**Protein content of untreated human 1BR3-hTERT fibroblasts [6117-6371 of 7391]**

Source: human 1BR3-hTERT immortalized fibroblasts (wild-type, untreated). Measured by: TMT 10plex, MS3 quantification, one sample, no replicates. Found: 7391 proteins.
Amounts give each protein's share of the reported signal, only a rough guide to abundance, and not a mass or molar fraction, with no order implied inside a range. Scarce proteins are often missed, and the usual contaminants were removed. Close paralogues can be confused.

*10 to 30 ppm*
ABCB8 Mitochondrial potassium channel ATP-binding subunit
ACD Adrenocortical dysplasia protein homolog
ACOT11 Acyl-coenzyme A thioesterase 11
ACSS2 Acetyl-coenzyme A synthetase, cytoplasmic
AGTRAP Type-1 angiotensin II receptor-associated protein
AHDC1 Transcription factor Gibbin
AHR Aryl hydrocarbon receptor
ALG3 Dol-P-Man:Man(5)GlcNAc(2)-PP-Dol alpha-1,3-mannosyltransferase
ALKBH3 Alpha-ketoglutarate-dependent dioxygenase alkB homolog 3
AMDHD2 N-acetylglucosamine-6-phosphate deacetylase
AP1AR AP-1 complex-associated regulatory protein
APOL3 Apolipoprotein L3
ARNT Aryl hydrocarbon receptor nuclear translocator
ARSA Arylsulfatase A
ATP10D Phospholipid-transporting ATPase VD
ATXN7L3B Ataxin-7-like protein 3B
BCKDHB 2-oxoisovalerate dehydrogenase subunit beta, mitochondrial
BRI3 Membrane protein BRI3
BTBD1 BTB/POZ domain-containing protein 1
C1orf50 Uncharacterized protein C1orf50
C1RL Complement C1r subcomponent-like protein
C4orf46 Renal cancer differentiation gene 1 protein
C9orf40 Uncharacterized protein C9orf40
CASP10 Caspase-10
CCDC28A Coiled-coil domain-containing protein 28A
CCNYL1 Cyclin-Y-like protein 1
CELF2 CUGBP Elav-like family member 2
CENPQ Centromere protein Q
CEP112 Centrosomal protein of 112 kDa
CEP78 Centrosomal protein of 78 kDa
CHCHD6 MICOS complex subunit MIC25
CHST7 Carbohydrate sulfotransferase 7
CLEC2B C-type lectin domain family 2 member B
CLU Clusterin
CNNM4 Metal transporter CNNM4
CNOT6L CCR4-NOT transcription complex subunit 6-like
CNOT8 CCR4-NOT transcription complex subunit 8
CRADD Death domain-containing protein CRADD
CSGALNACT1 Chondroitin sulfate N-acetylgalactosaminyltransferase 1
CWF19L2 CWF19-like protein 2
CYP1B1 Cytochrome P450 1B1
CYP2U1 Cytochrome P450 2U1
DAAM1 Disheveled-associated activator of morphogenesis 1
DCAF16 DDB1- and CUL4-associated factor 16
DCN Decorin
DCUN1D4 DCN1-like protein 4
DERL2 Derlin-2
DMWD Dystrophia myotonica WD repeat-containing protein
DNAAF1 Dynein axonemal assembly factor 1
DNAJB5 DnaJ homolog subfamily B member 5
DNAJC25 DnaJ homolog subfamily C member 25
DNASE1L1 Deoxyribonuclease-1-like 1
DNTTIP1 Deoxynucleotidyltransferase terminal-interacting protein 1
DPY19L1 Protein C-mannosyl-transferase DPY19L1
DSCC1 Sister chromatid cohesion protein DCC1
DTWD1 tRNA-uridine aminocarboxypropyltransferase 1
DUSP11 RNA/RNP complex-1-interacting phosphatase
DVL3 Segment polarity protein dishevelled homolog DVL-3
EFNB2 Ephrin-B2
EIF2AK3 Eukaryotic translation initiation factor 2-alpha kinase 3
EIF4EBP1 Eukaryotic translation initiation factor 4E-binding protein 1
EMC10 ER membrane protein complex subunit 10
EMC6 ER membrane protein complex subunit 6
EMP3 Epithelial membrane protein 3
ENTPD6 Ectonucleoside triphosphate diphosphohydrolase 6
FAM169A Soluble lamin-associated protein of 75 kDa
FAM20B Glycosaminoglycan xylosylkinase
FAM3A Protein FAM3A
FASTKD5 FAST kinase domain-containing protein 5, mitochondrial
FBXO4 F-box only protein 4
FBXW5 F-box/WD repeat-containing protein 5
FCHSD1 F-BAR and double SH3 domains protein 1
FHIP1B FHF complex subunit HOOK-interacting protein 1B
FHIP2B FHF complex subunit HOOK-interacting protein 2B
FKRP Ribitol 5-phosphate transferase FKRP
FOXP4 Forkhead box protein P4
FRMD8 FERM domain-containing protein 8
FZD7 Frizzled-7
GAA Lysosomal alpha-glucosidase
GAB1 GRB2-associated-binding protein 1
GCSH Glycine cleavage system H protein, mitochondrial
GGA3 ADP-ribosylation factor-binding protein GGA3
GPATCH11 G patch domain-containing protein 11
GPRASP2 G-protein coupled receptor-associated sorting protein 2
GRAMD1B Protein Aster-B
HAUS2 HAUS augmin-like complex subunit 2
HECTD4 Probable E3 ubiquitin-protein ligase HECTD4
HEXIM2 Protein HEXIM2
HIKESHI Protein Hikeshi
HLA-B HLA class I histocompatibility antigen, B alpha chain
HLA-F HLA class I histocompatibility antigen, alpha chain F
HOMER1 Homer protein homolog 1
HOXB4 Homeobox protein Hox-B4
HSF1 Heat shock factor protein 1
HSPB7 Heat shock protein beta-7
ING1 Inhibitor of growth protein 1
ING5 Inhibitor of growth protein 5
INO80B INO80 complex subunit B
INPP4A Inositol polyphosphate-4-phosphatase type I A
INTS15 Integrator complex subunit 15
ISG15 Ubiquitin-like protein ISG15
KAT2A Histone acetyltransferase KAT2A
KCTD3 BTB/POZ domain-containing protein KCTD3
KCTD5 BTB/POZ domain-containing protein KCTD5
KCTD7 BTB/POZ domain-containing protein KCTD7
KIF21A Kinesin-like protein KIF21A
KIF5C Kinesin heavy chain isoform 5C
L2HGDH L-2-hydroxyglutarate dehydrogenase, mitochondrial
LDLRAP1 Low density lipoprotein receptor adapter protein 1
LENG1 Leukocyte receptor cluster member 1
LIMS2 LIM and senescent cell antigen-like-containing domain protein 2
LRIF1 Ligand-dependent nuclear receptor-interacting factor 1
LRP1B Low-density lipoprotein receptor-related protein 1B
LRP8 Low-density lipoprotein receptor-related protein 8
MAGEA1 Melanoma-associated antigen 1
MAGI2 Membrane-associated guanylate kinase, WW and PDZ domain-containing protein 2
MAML2 Mastermind-like protein 2
MAP3K6 Mitogen-activated protein kinase kinase kinase 6
MAP4K3 Mitogen-activated protein kinase kinase kinase kinase 3
MARCHF7 E3 ubiquitin-protein ligase MARCHF7
MED21 Mediator of RNA polymerase II transcription subunit 21
MELK Maternal embryonic leucine zipper kinase
METAP1D Methionine aminopeptidase 1D, mitochondrial
MIB2 E3 ubiquitin-protein ligase MIB2
MID1IP1 Mid1-interacting protein 1
MIEF1 Mitochondrial dynamics protein MIEF1
MMS22L Protein MMS22-like
MRPS18C Small ribosomal subunit protein bS18m
MTM1 Myotubularin
MZT1 Mitotic-spindle organizing protein 1
NCBP2AS2 Protein NCBP2AS2
NIT1 Deaminated glutathione amidase
NR2F6 Nuclear receptor subfamily 2 group F member 6
NRF1 Nuclear respiratory factor 1
NRP2 Neuropilin-2
NUDT4 Diphosphoinositol polyphosphate phosphohydrolase 2
OMA1 Metalloendopeptidase OMA1, mitochondrial
ORMDL1 ORM1-like protein 1
PARS2 Probable proline--tRNA ligase, mitochondrial
PCBD2 Pterin-4-alpha-carbinolamine dehydratase 2
PCDHGB5 Protocadherin gamma-B5
PCGF2 Polycomb group RING finger protein 2
PDSS2 All trans-polyprenyl-diphosphate synthase PDSS2
PDZD8 PDZ domain-containing protein 8
PGGT1B Geranylgeranyl transferase type-1 subunit beta
PGM2L1 Glucose 1,6-bisphosphate synthase
PHF10 PHD finger protein 10
PHLDA3 Pleckstrin homology-like domain family A member 3
PITPNC1 Cytoplasmic phosphatidylinositol transfer protein 1
PLEKHA3 Pleckstrin homology domain-containing family A member 3
PNPLA2 Patatin-like phospholipase domain-containing protein 2
POLL DNA polymerase lambda
POMT2 Protein O-mannosyl-transferase 2
PPP1R35 Protein phosphatase 1 regulatory subunit 35
PRMT9 Protein arginine N-methyltransferase 9
PRR12 Proline-rich protein 12
PTBP2 Polypyrimidine tract-binding protein 2
PTCD2 Pentatricopeptide repeat-containing protein 2, mitochondrial
PTOV1 Prostate tumor-overexpressed gene 1 protein
PTPN21 Tyrosine-protein phosphatase non-receptor type 21
PTX3 Pentraxin-related protein PTX3
PYGO2 Pygopus homolog 2
R3HDM4 R3H domain-containing protein 4
RAD1 Cell cycle checkpoint protein RAD1
RAD17 Cell cycle checkpoint protein RAD17
RBIS Ribosomal biogenesis factor
RETREG2 Reticulophagy regulator 2
RHBDD2 Rhomboid domain-containing protein 2
RHOC Rho-related GTP-binding protein RhoC
RNF7 RING-box protein 2
RPP25L Ribonuclease P protein subunit p25-like protein
RUNX1T1 Protein CBFA2T1
RUNX2 Runt-related transcription factor 2
SAMD1 Sterile alpha motif domain-containing protein 1
SASS6 Spindle assembly abnormal protein 6 homolog
SAYSD1 SAYSvFN domain-containing protein 1
SCAP Sterol regulatory element-binding protein cleavage-activating protein
SDF2 Stromal cell-derived factor 2
SEPSECS O-phosphoseryl-tRNA(Sec) selenium transferase
SGCB Beta-sarcoglycan
SGMS1 Phosphatidylcholine:ceramide cholinephosphotransferase 1
SHB SH2 domain-containing adapter protein B
SIPA1L2 Signal-induced proliferation-associated 1-like protein 2
SIX4 Homeobox protein SIX4
SLC25A51 Mitochondrial nicotinamide adenine dinucleotide transporter SLC25A51
SLC35E1 Solute carrier family 35 member E1
SLC35F5 Solute carrier family 35 member F5
SLC35G2 Solute carrier family 35 member G2
SLC37A4 Glucose-6-phosphate exchanger SLC37A4
SLC38A7 Sodium-coupled neutral amino acid transporter 7
SLC41A3 Solute carrier family 41 member 3
SMIM7 Small integral membrane protein 7
SMPDL3A Cyclic GMP-AMP phosphodiesterase SMPDL3A
SPRYD3 SPRY domain-containing protein 3
STARD3 StAR-related lipid transfer protein 3
STC2 Stanniocalcin-2
STX10 Syntaxin-10
SUMO4 Small ubiquitin-related modifier 4
SVIP Small VCP/p97-interacting protein
SYS1 Protein SYS1 homolog
TBC1D25 TBC1 domain family member 25
TEAD1 Transcriptional enhancer factor TEF-1
TFDP1 Transcription factor Dp-1
TFPI Tissue factor pathway inhibitor
TGFBR1 TGF-beta receptor type-1
TGS1 Trimethylguanosine synthase
THBD Thrombomodulin
THBS3 Thrombospondin-3
TICAM1 TIR domain-containing adapter molecule 1
TMED3 Transmembrane emp24 domain-containing protein 3
TMEM19 Transmembrane protein 19
TMEM222 Transmembrane protein 222
TNFRSF11B Tumor necrosis factor receptor superfamily member 11B
TPCN1 Two pore channel protein 1
TPRN Taperin
TRAF3 TNF receptor-associated factor 3
TRAPPC9 Trafficking protein particle complex subunit 9
TRMT10A tRNA methyltransferase 10 homolog A
TYW5 tRNA wybutosine-synthesizing protein 5
UBE2G1 Ubiquitin-conjugating enzyme E2 G1
UBN2 Ubinuclein-2
UBR3 E3 ubiquitin-protein ligase UBR3
USP6NL USP6 N-terminal-like protein
VAMP3 Vesicle-associated membrane protein 3
VPS37C Vacuolar protein sorting-associated protein 37C
WDR20 WD repeat-containing protein 20
WDR45 WD repeat domain phosphoinositide-interacting protein 4
WDR59 GATOR2 complex protein WDR59
WDR83 WD repeat domain-containing protein 83
XPA DNA repair protein complementing XP-A cells
ZBTB1 Zinc finger and BTB domain-containing protein 1
ZFYVE27 Protrudin
ZNF22 Zinc finger protein 22
ZNF384 Zinc finger protein 384
ZNF668 Zinc finger protein 668

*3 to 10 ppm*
ALG12 Dol-P-Man:Man(7)GlcNAc(2)-PP-Dol alpha-1,6-mannosyltransferase
ATP12A Potassium-transporting ATPase alpha chain 2
CEMIP Cell migration-inducing and hyaluronan-binding protein
DCAF5 DDB1- and CUL4-associated factor 5
EIF5A2 Eukaryotic translation initiation factor 5A-2
H2AC21 Histone H2A type 2-B
IVNS1ABP Influenza virus NS1A-binding protein
MAP2K6 Dual specificity mitogen-activated protein kinase kinase 6
OAS2 2'-5'-oligoadenylate synthase 2
PTPMT1 Phosphatidylglycerophosphatase and protein-tyrosine phosphatase 1
PUS3 tRNA pseudouridine(38/39) synthase
SH2D5 SH2 domain-containing protein 5
SH3RF1 E3 ubiquitin-protein ligase SH3RF1
SLC25A25 Mitochondrial adenyl nucleotide antiporter SLC25A25
SLC25A40 Mitochondrial glutathione transporter SLC25A40
SLC4A8 Electroneutral sodium bicarbonate exchanger 1
TATDN3 Deoxyribonuclease TATDN3
TIMM17B Mitochondrial import inner membrane translocase subunit Tim17-B
TULP3 Tubby-related protein 3
UBE2E2 Ubiquitin-conjugating enzyme E2 E2